Title: Ak3 (GTP:AMP phosphotransferase AK3 mitochondrial) in Mesocricetus auratus [A0A1U7Q5Z8]

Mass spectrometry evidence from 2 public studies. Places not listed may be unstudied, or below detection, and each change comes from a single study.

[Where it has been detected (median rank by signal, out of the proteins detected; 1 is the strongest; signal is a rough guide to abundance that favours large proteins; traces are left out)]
BHK-21 cells: #510 of 7000 (1 study)
inferior colliculus: #480 of 5000 (1 study)

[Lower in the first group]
hamster BHK-21 fibroblast cells | 4 °C cold exposure vs 37 °C | 1.6-fold (n=4)